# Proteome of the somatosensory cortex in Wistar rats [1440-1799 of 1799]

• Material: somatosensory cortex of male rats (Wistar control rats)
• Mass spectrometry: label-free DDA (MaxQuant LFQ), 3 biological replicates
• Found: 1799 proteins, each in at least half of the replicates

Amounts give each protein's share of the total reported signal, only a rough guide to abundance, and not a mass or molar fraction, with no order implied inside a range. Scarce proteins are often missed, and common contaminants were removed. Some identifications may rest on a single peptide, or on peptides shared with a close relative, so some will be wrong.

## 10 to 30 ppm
A0A0G2JXG5; A0A0G2K1U9; Ac1288 (AABR07026291.1); ATP binding cassette subfamily E member 1 (Abce1); 3-ketoacyl-CoA thiolase A, peroxisomal (Acaa1a/Acaa1b); Very long-chain specific acyl-CoA dehydrogenase, mitochondrial (Acadvl); Acyl-CoA thioesterase 13 (Acot13); Acyl-coenzyme A thioesterase 2, mitochondrial (Acot2/Acot1); Actin-related protein 10 (Actr10); Aminoacylase-1A (Acy1a/Acy1b).
Acylphosphatase (Acyp1); Adhesion G-protein coupled receptor G1 (Adgrg1); Hydroxyacid-oxoacid transhydrogenase, mitochondrial (Adhfe1); ADP-ribosylhydrolase ARH3 (Adprs); Acidic leucine-rich nuclear phosphoprotein 32 family member E (Anp32e); Adaptor related protein complex 3 subunit sigma 2 (Ap3s2); Acylamino-acid-releasing enzyme (Apeh); Brefeldin A-inhibited guanine nucleotide-exchange protein 2 (Arfgef2/Arfgef1); Atlastin GTPase 2 (Atl2); Ataxin-10 (Atxn10).
Voltage-dependent L-type calcium channel subunit beta-4 (Cacnb4/Cacnb1/Cacnb2); Calumenin (Calu); Caskin-1 (Caskin1); Calpastatin (Cast); MICOS complex subunit Mic25 (Chchd6); Charged multivesicular body protein 4B (Chmp4b); CAP-Gly domain-containing linker protein 1 (Clip1); Calsyntenin-1 (Clstn1); N-acylneuraminate cytidylyltransferase (Cmas); Copine-6 (Cpne6).
CRACD like (Cracdl); Catenin delta-2 (Ctnnd2); Cullin-1 (Cul1); Cullin 2 (Cul2); Cyp46a1 protein (Cyp46a1); Disco-interacting protein 2 homolog B (Dip2b); Disks large homolog 3 (Dlg3); Dystrobrevin (Dtna); Eukaryotic translation initiation factor 2 subunit 1 (Eif2s1); Eukaryotic translation initiation factor 3 subunit A (Eif3a).
Eukaryotic translation initiation factor 3 subunit E (Eif3e); Eukaryotic translation initiation factor 4B (Eif4b); Eukaryotic translation initiation factor 4E (Eif4e); Eif4g2 protein (Eif4g2); EARP and GARP complex-interacting protein 1 (Eipr1); ELAV-like protein 2 (Elavl2/Elavl4); Protein enabled homolog (Enah); Enhancer of rudimentary homolog (Erh); Exocyst complex component 7 (Exoc7); Nuclease EXOG, mitochondrial (Exog).
F1LTW9; FERM, ARHGEF and pleckstrin domain-containing protein 1 (Farp1); Gamma-aminobutyric acid type B receptor subunit 2 (Gabbr2); Trifunctional purine biosynthetic protein adenosine-3 (Gart); 1,4-alpha-glucan branching enzyme (Gbe1); Glutaryl-CoA dehydrogenase, mitochondrial (Gcdh); Glycine cleavage system H protein, mitochondrial (Gcsh); GDP-L-fucose synthase (Gfus); Glutathione S-transferase theta-2 (Gstt2); Beta-hexosaminidase subunit beta (Hexb).
Hsp70-binding protein 1 (Hspbp1); HECT, UBA and WWE domain containing E3 ubiquitin protein ligase 1 (Huwe1); Integrin subunit alpha V (Itgav); Inter-alpha-trypsin inhibitor heavy chain H3 (Itih3); Lysine--tRNA ligase (Kars1); Calcium-activated potassium channel subunit alpha-1 (Kcnma1); KH domain-containing, RNA-binding, signal transduction-associated protein 1 (Khdrbs1/Khdrbs3/Khdrbs2); Kinesin light chain (Klc2); Importin subunit alpha (Kpna3); Importin subunit alpha (Kpna4).
Kinectin 1 (Ktn1); Galectin-1 (Lgals1); Galectin (Lgalsl); Leucine-rich repeat LGI family, member 3 (Lgi3); Endoplasmic reticulum junction formation protein lunapark (Lnpk); Leucine-rich repeat-containing protein 59 (Lrrc59); LysM and putative peptidoglycan-binding domain-containing protein 1 (Lysmd1); Methylmalonyl CoA epimerase (Mcee); MTCL family member 3 (Mtcl3); Nucleolin (Ncl).
NADH dehydrogenase [ubiquinone] 1 alpha subcomplex subunit 1 (Ndufa1); NADH dehydrogenase [ubiquinone] 1 alpha subcomplex assembly factor 4 (Ndufaf4); N-terminal EF-hand calcium-binding protein 1 (Necab1); Neurofibromin (Nf1); Ephexin-1 (Ngef); Nardilysin (Nrdc); Neurexin-3 (Nrxn3); 7-methylguanosine phosphate-specific 5'-nucleotidase (Nt5c3b); Neurotrimin (Ntm); Protein-arginine deiminase type-2 (Padi2).
Polyadenylate-binding protein-interacting protein 1 (Paip1); 4'-phosphopantetheine phosphatase (Pank4); Protein disulfide-isomerase A4 (Pdia4); Phosphatidylinositol 5-phosphate 4-kinase type-2 alpha (Pip4k2a); Membrane-associated phosphatidylinositol transfer protein 1 (Pitpnm1); Phosphatidylinositol-specific phospholipase C, X domain containing 3 (Plcxd3); Plasminogen receptor (KT) (Plgrkt); NADPH--cytochrome P450 reductase (Por); Protein phosphatase inhibitor 2 (Ppp1r2); Proline dehydrogenase (Prodh).
Ribose-phosphate pyrophosphokinase 2 (Prps2); Exopolyphosphatase PRUNE1 (Prune1); PC4 and SFRS1-interacting protein (Psip1); Q5VLR5; Q5XIM0; KH domain-containing RNA-binding protein QKI (Qki); RAB GTPase activating protein 1 (Rabgap1); E3 ubiquitin-protein ligase RBX1 (Rbx1); Reticulocalbin-2 (Rcn2); Large ribosomal subunit protein eL15 (Rpl15).
Small ribosomal subunit protein uS5 (Rps2-ps42); Ras-related GTP-binding protein (Rragc); RNA 3'-terminal phosphate cyclase (Rtca); SUMO-activating enzyme subunit 1 (Sae1); Protein SEC13 homolog (Sec13); SEC24 homolog C, COPII coat complex component (Sec24c); Splicing factor 1 (Sf1); Small G protein signaling modulator 1 (Sgsm1); Amino acid transporter (Slc1a4); Sodium/potassium/calcium exchanger 2 (Slc24a2).
Tricarboxylate transport protein, mitochondrial (Slc25a1); Mitochondrial carnitine/acylcarnitine carrier protein (Slc25a20); Choline transporter-like protein 2 (Slc44a2); Band 3 anion transport protein (Slc4a1); Sphingomyelin phosphodiesterase 3 (Smpd3); Small nuclear ribonucleoprotein Sm D2 (Snrpd2); Sorting nexin-27 (Snx27); Striatin (Strn); T-complex 11 like 1 (Tcp11l1); Very-long-chain enoyl-CoA reductase (Tecr).
Transmembrane 9 superfamily member 2 (Tm9sf2); Cell cycle control protein 50A (Tmem30a); Transmembrane protein 33 (Tmem33); Lamina-associated polypeptide 2, isoform beta (Tmpo); Thioredoxin-related transmembrane protein 1 (Tmx1); Tubulin polymerization-promoting protein family member 3 (Tppp3); Tumor protein p63-regulated gene 1-like protein (Tprg1l); Trafficking protein particle complex subunit 2-like protein (Trappc2l); Trafficking protein particle complex subunit 4 (Trappc4); TSC22 domain family protein 1 (Tsc22d1/Tsc22d4).
Thiosulfate sulfurtransferase like domain containing 3 (Tstd3); Ubiquitin-like modifier-activating enzyme 5 (Uba5); Ubiquitin-conjugating enzyme E2K (Ube2k); Vacuolar protein sorting-associated protein 26A (Vps26a); Vacuolar protein sorting-associated protein 4A (Vps4a/Fignl1); WD repeat and FYVE domain-containing protein 1 (Wdfy1); Zinc finger C2HC domain-containing protein 1A (Zc2hc1a).

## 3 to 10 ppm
ATP-binding cassette, subfamily A (ABC1), member 8a (Abca8a); Iron-sulfur clusters transporter ABCB7, mitochondrial (Abcb7); Palmitoyl-protein thioesterase ABHD10, mitochondrial (Abhd10); Acyl-CoA synthetase family member 3 (Acsf3); Proteasomal ubiquitin receptor ADRM1 (Adrm1); 1-acylglycerol-3-phosphate O-acyltransferase 3 (Agpat3); 1-acyl-sn-glycerol-3-phosphate acyltransferase delta (Agpat4); Adenosylhomocysteinase-like 2 (Ahcyl2); Aldehyde dehydrogenase family 3 member A2 (Aldh3a2/Aldh3a1); Rabankyrin-5 (Ankfy1); Ankyrin repeat and MYND domain-containing protein 2 (Ankmy2); Ankyrin repeat and sterile alpha motif domain-containing protein 1B (Anks1b); Annexin A2 (Anxa2); Adaptor related protein complex 3 subunit sigma 1 (Ap3s1); Amyloid-beta A4 precursor protein-binding family A member 2 (Apba2); MICOS complex subunit (Apool); ADP-ribosylation factor-like protein 1 (Arl1); ADP-ribosylation factor-like protein 2 (Arl2); Asparagine synthetase [glutamine-hydrolyzing] (Asns); ATP synthase mitochondrial F1 complex assembly factor 1 (Atpaf1); B1H264; B1WBY5; Biphenyl hydrolase-like (Serine hydrolase) (Bphl); eIF5-mimic protein 2 (Bzw1); Voltage-dependent calcium channel subunit alpha-2/delta-3 (Cacna2d3); Calpain small subunit 1 (Capns1); Probable cysteine--tRNA ligase, mitochondrial (Cars2).
Coiled-coil domain containing 136 (Ccdc136); PAT complex subunit CCDC47 (Ccdc47); Cadherin-2 (Cdh2); Cyclin-dependent kinase 18 (Cdk18/Cdk17); Protein CDV3 homolog (Cdv3); Neural cell adhesion molecule L1-like protein (Chl1); Calmin (Clmn); UMP-CMP kinase 2, mitochondrial (Cmpk2); Canopy FGF signaling regulator 2 (Cnpy2); COMM domain-containing protein 3 (Commd3); Catechol-O-methyltransferase domain containing 1 (Comtd1); Coatomer subunit beta' (Copb2); Coronin-7 (Coro7); Crk-like protein (Crkl); Crystallin zeta like 1 (Cryzl1); Catenin alpha-1 (Ctnna1); Catenin delta 1 (Ctnnd1); Cortactin-binding protein 2 (Cttnbp2); Cytochrome b5 (Cyb5a); D3ZIE9; D4ADD8; Dynactin subunit 5 (Dctn5); 2,4-dienoyl-CoA reductase [(3E)-enoyl-CoA-producing], mitochondrial (Decr1); DENN domain containing 10 (Dennd10); Dehydrogenase/reductase 7 (Dhrs7); DnaJ homolog subfamily A member 1 (Dnaja1); DnaJ heat shock protein family (Hsp40) member B4 (Dnajb4).
Aspartyl aminopeptidase (Dnpep); Dipeptidyl peptidase 2 (Dpp7); Ethylmalonyl-CoA decarboxylase (Echdc1); Eukaryotic translation initiation factor 3 subunit C (Eif3c); Eukaryotic translation initiation factor 3 subunit D (Eif3d); ELMO domain containing 1 (Elmod1); ER membrane protein complex subunit 1 (Emc1); Echinoderm microtubule-associated protein-like 2 (Eml2); ELKS/Rab6-interacting/CAST family member 1 (Erc1/Erc2); Endoplasmic reticulum lectin (Erlec1); Exocyst complex component 2 (Exoc2); Exocyst complex component 5 (Exoc5); Protein FAM98A (Fam98a); Phenylalanine--tRNA ligase alpha subunit (Farsa); Four and a half LIM domains protein 1 (Fhl1); Peptidyl-prolyl cis-trans isomerase FKBP1B (Fkbp1b); Formin-binding protein 1 (Fnbp1); Furry-like protein (Fry); Fibronectin type III and SPRY domain-containing protein 1 (Fsd1); Fibronectin type III and SPRY domain containing 1-like (Fsd1l); Gamma-aminobutyric acid receptor subunit gamma-2 (Gabrg2/Gabrg1); Cyclin-G-associated kinase (Gak); Growth arrest-specific protein 7 (Gas7); Glutamate--cysteine ligase regulatory subunit (Gclm); Lysophospholipase D GDPD1 (Gdpd1); Mannose-1-phosphate guanylyltransferase regulatory subunit alpha (Gmppa); GMP synthase [glutamine-hydrolyzing] (Gmps).
Prosaposin receptor GPR37 (Gpr37); Glutamate receptor 1 (Gria1); Glutamate receptor 3 (Gria3); GRIP1-associated protein 1 (Gripap1); Glutathione S-transferase Mu 4 (Gstm4); Glycogenin-1 (Gyg1); Histone deacetylase 11 (Hdac11); Protein deacetylase HDAC6 (Hdac6); Heterogeneous nuclear ribonucleoprotein H (Hnrnph1); Heterogeneous nuclear ribonucleoprotein M (Hnrnpm); Haptoglobin (Hp); Inositol polyphosphate-4-phosphatase type I A (Inpp4a); Interactor protein for cytohesin exchange factors 1 (Ipcef1); Iron-sulfur cluster assembly 1 homolog, mitochondrial (Isca1); Integrin beta (Itgb8); Junctional adhesion molecule C (Jam3); Potassium voltage-gated channel subfamily A member 2 (Kcna2); A-type voltage-gated potassium channel KCND2 (Kcnd2/Kcnd3); Kv channel-interacting protein 4 (Kcnip4); ATP-sensitive inward rectifier potassium channel 10 (Kcnj10); Far upstream element-binding protein 2 (Khsrp); Kinesin-like protein (Kif3a); Kynurenine--oxoglutarate transaminase 3 (Kyat3); Lethal(2) giant larvae protein homolog 1 (Llgl1); Prelamin-A/C (Lmna); Leucine rich repeat containing 40 (Lrrc40); Alpha-mannosidase 2C1 (Man2c1).
Microtubule-associated protein 1S (Map1s); MAP7 domain containing 1 (Map7d1); Cell surface glycoprotein MUC18 (Mcam); Major facilitator superfamily domain-containing protein 4A (Mfsd4a); Migration and invasion enhancer 1 (Mien1); Ras-related protein M-Ras (Mras); Moesin (Msn); Serine/threonine-protein kinase mTOR (Mtor); Metaxin-1 (Mtx1); Mevalonate kinase (Mvk); Unconventional myosin-XVIIIa (Myo18a); N(alpha)-acetyltransferase 15, NatA auxiliary subunit (Naa15); Nucleosome assembly protein 1-like 5 (Nap1l5); HECT-type E3 ubiquitin transferase (Nedd4l); Glycylpeptide N-tetradecanoyltransferase (Nmt2); Nuclear protein localization protein 4 homolog (Nploc4); GTPase NRas (Nras); Neurexin-1 (Nrxn1/Nrxn2); Cytosolic purine 5'-nucleotidase (Nt5c2); Nucleobindin-2 (Nucb2); ADP-ribose pyrophosphatase, mitochondrial (Nudt9); OCIA domain containing 2 (Ociad2); Noelin (Olfm1); Opalin (Opalin); Protein kinase C and casein kinase substrate in neurons 2 protein (Pacsin2); Serine/threonine-protein kinase PAK 2 (Pak2); Protein associated with LIN7 2, MAGUK p55 family member (Pals2).
Programmed cell death protein 6 (Pdcd6); PDZ and LIM domain protein 5 (Pdlim5); Pyruvate dehydrogenase phosphatase regulatory subunit, mitochondrial (Pdpr); PEX5-related protein (Pex5l); Prefoldin subunit 2 (Pfdn2); Phosphatidylinositol transfer protein, membrane-associated 2 (Pitpnm2); Plexin-A3 (Plxna3); Serum paraoxonase/arylesterase 2 (Pon2); Liprin-alpha-4 (Ppfia4); Protein phosphatase 1 regulatory subunit 12A (Ppp1r12a); Protein phosphatase 6, regulatory subunit 3 (Ppp6r3); Protein arginine methyltransferase 8 (Prmt8); Proteasome activator complex subunit 2 (Psme2); Receptor-type tyrosine-protein phosphatase alpha (Ptpra); Pyrroline-5-carboxylate reductase 2 (Pycr2); Q6P9W2; Glutamine--tRNA ligase (Qars1); small monomeric GTPase (Rab33a); Ras-related protein Rab-8A (Rab8a); Rab GTPase-binding effector protein 1 (Rabep1); RAN GTPase activating protein 1 (Rangap1); Serine hydrolase RBBP9 (Rbbp9); Regulator of G-protein signaling 7-binding protein (Rgs7bp); Mitochondrial Rho GTPase (Rhot1); Large ribosomal subunit protein eL14 (Rpl14); Large ribosomal subunit protein eL20 (Rpl18a); Small ribosomal subunit protein uS19 (Rps15).
RWD domain-containing protein 1 (Rwdd1); Small COPII coat GTPase SAR1B (Sar1b); Secretogranin-2 (Scg2); SCY1-like protein 2 (Scyl2); Methanethiol oxidase (Selenbp1); Alpha-1-antiproteinase (Serpina1); Protein SET (Set); Protein Shroom2 (Shroom2); Mitochondrial outer membrane protein SLC25A46 (Slc25a46); Proton-coupled zinc antiporter SLC30A1 (Slc30a1); Solute carrier family 7, member 14 (Slc7a14); Synaptosomal-associated protein 47 (Snap47); Sorting nexin (Snx6); Sortilin (Sort1); Lupus La protein homolog (Ssb); Strn4 protein (Strn4); Syntaxin-6 (Stx6); Synaptogyrin 3 (Syngr3); Synaptojanin-2-binding protein (Synj2bp); TIAM Rac1 associated GEF 2 (Tiam2); TIP41-like protein (Tiprl); Transmembrane emp24 domain-containing protein 7 (Tmed7); Transmembrane emp24 domain-containing protein 9 (Tmed9); Thiol methyltransferase 1A (Tmt1a); non-specific serine/threonine protein kinase (Tnik); Trafficking protein particle complex subunit 3 (Trappc3); Trafficking protein particle complex subunit 6B (Trappc6b).
Triple functional domain protein (Trio); Tetratricopeptide repeat protein 1 (Ttc1); Tubulin tyrosine ligase like 12 (Ttll12); Protein tweety homolog (Ttyh3); Thioredoxin reductase 2, mitochondrial (Txnrd2); SUMO-activating enzyme subunit 2 (Uba2); Wiskott-Aldrich syndrome protein family member (Wasf3); WD repeat-containing protein 48 (Wdr48); Zinc finger protein 287 (Zfp287); CAAX prenyl protease (Zmpste24); Zinc ribbon domain containing 2 (Znrd2); Zyg-11 family member B, cell cycle regulator (Zyg11b).

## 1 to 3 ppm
Aminoacyl tRNA synthetase complex-interacting multifunctional protein 1 (Aimp1); ATP synthase subunit s, mitochondrial (Dmac2l); Eukaryotic translation initiation factor 4 gamma, 3 (Eif4g3); NADPH:adrenodoxin oxidoreductase, mitochondrial (Fdxr); Adenosine 5'-monophosphoramidase HINT3 (Hint3); Scaffold protein ILK (Ilk); Serine/threonine-protein kinase MARK1 (Mark1); Oxysterol-binding protein (Osbpl8); Protein PRRC2A (Prrc2a).
Neuroserpin (Serpini1); SKI3 subunit of superkiller complex (Skic3); Vitamin K epoxide reductase complex subunit 1-like protein 1 (Vkorc1l1).